Rattus norvegicus Slc25a22, Mitochondrial glutamate carrier 1

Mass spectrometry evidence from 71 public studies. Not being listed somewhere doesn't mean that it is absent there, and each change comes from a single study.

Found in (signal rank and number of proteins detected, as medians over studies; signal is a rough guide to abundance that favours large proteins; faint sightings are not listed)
- medial prefrontal cortex: no. 170 of 4500 (1 study)
- nucleus accumbens: no. 200 of 5900 (2 studies, 130 to 280)
- cerebral cortex: no. 210 of 3900 (1 study)
- hippocampus: no. 230 of 4200 (10 studies, middle half 200 to 320)
- medial amygdala: no. 330 of 4500 (1 study)
- frontal cortex: no. 370 of 5800 (2 studies, 320 to 420)
- neocortex: no. 310 of 3300 (1 study)
- brain: no. 320 of 3300 (7 studies, 110 to 700)
- cerebellum molecular layer: no. 420 of 5100 (1 study)
- cerebellar white matter: no. 440 of 4900 (1 study)
- cortical neurons: no. 430 of 3300 (2 studies, 360 to 500)
- spinal dorsal horn: no. 480 of 1700 (1 study)
- lateral septum: no. 740 of 3800 (1 study)
- spinal cord: no. 1000 of 6200 (3 studies, 640 to 3300)
- prostate: no. 860 of 3900 (1 study)
- trigeminal ganglion: no. 1000 of 4800 (1 study)
- liver: no. 900 of 3500 (8 studies, middle half 860 to 1000)
- heart left ventricle: no. 960 of 3300 (4 studies, 930 to 1700)
- kidney tubules: no. 1300 of 5900 (1 study)
- NR8383 cells: no. 1400 of 6000 (1 study)
- primary hepatocytes: no. 850 of 2200 (1 study)
- INS-1E cells: no. 1900 of 10000 (1 study)
- heart: no. 1200 of 4300 (8 studies, middle half 1000 to 1400)
- right ventricle: no. 1500 of 5300 (1 study)
- left ventricle: no. 1600 of 5400 (1 study)
- glomerulus: no. 1800 of 6200 (1 study)
- cultured neuronal cells: no. 1900 of 6300 (1 study)
- atrial cardiomyocytes: no. 2000 of 4400 (1 study)
- submandibular gland: no. 2100 of 4700 (1 study)
- INS-1 cells: no. 2300 of 5000 (1 study)
- neurointermediate lobe of pituitary: no. 2800 of 7400 (2 studies, 2600 to 3000)
- PC12 cells: no. 2000 of 3600 (1 study)
- kidney: no. 3000 of 7600 (2 studies, 2600 to 3400)
- bone marrow mesenchymal stromal cells: no. 3100 of 7300 (1 study)
- heart primordium: no. 3400 of 7200 (1 study)
- cardiomyocytes: no. 3000 of 5500 (1 study)
- right atrium: no. 3300 of 5700 (1 study)
- left atrium: no. 3300 of 5600 (1 study)
- primitive heart tube: no. 3900 of 7100 (1 study)

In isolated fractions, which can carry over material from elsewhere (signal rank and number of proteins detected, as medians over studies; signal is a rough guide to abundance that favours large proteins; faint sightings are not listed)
- frontal cortex, synaptosomes: no. 240 of 6700 (1 study)
- striatum, membranes: no. 180 of 2400 (1 study)
- hippocampus, synaptosomes: no. 180 of 2100 (1 study)
- forebrain, postsynaptic density lattice: no. 78 of 360 (1 study)
- INS-1E cells, membranes: no. 700 of 9300 (1 study)
- hippocampus, synaptoneurosomes: no. 540 of 3800 (1 study)
- liver, microsomes: no. 1300 of 5400 (1 study)
- INS-1E cells, nucleus: no. 2200 of 9300 (1 study)

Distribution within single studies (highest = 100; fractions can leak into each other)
- right ventricle 100, left ventricle 87, left atrium 20, right atrium 18
- angiotumoroids 100, microvascular fragment spheroids 62, tumor cell spheroids 41
- fractions of INS-1E cells: membranes 100, whole 32, nucleus 24

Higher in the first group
- angiotumoroids of primary rat breast tumor cells co-cultured with adipose-derived microvascular fragments in low-attachment culture vs spheroids of primary rat breast tumor cells grown in low-attachment culture; angiotumoroid (tumor cells plus microvascular fragments) vs tumor cell spheroid: 2.2-fold (n=4)
- angiotumoroids of primary rat breast tumor cells co-cultured with adipose-derived microvascular fragments in low-attachment culture vs spheroids of rat adipose-derived microvascular fragments grown in low-attachment culture; angiotumoroid (tumor cells plus microvascular fragments) vs microvascular fragment spheroid: 1.6-fold (n=4)

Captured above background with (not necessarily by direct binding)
- anti-HA pull-downs from rat INS-1E cells; catalytically inactive Tent5a M1 pull-down vs uninduced control pull-down: quantified only in Tent5a M1 (n=4)

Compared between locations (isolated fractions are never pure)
- Rattus norvegicus; brain vs liver: 2.1-fold higher (n=3)
- Rattus norvegicus INS-1E cells; membrane fraction vs total lysate: 2.5-fold higher (n=3)
- Rattus norvegicus; kidney vs liver: quantified only in liver (n=3)
- heart tissue of rats; left atrium vs left ventricle: 4.4-fold lower (n=3)
- heart tissue of rats; right atrium vs right ventricle: 5.7-fold lower (n=3)
- Rattus norvegicus; testis vs liver: quantified only in liver (n=3)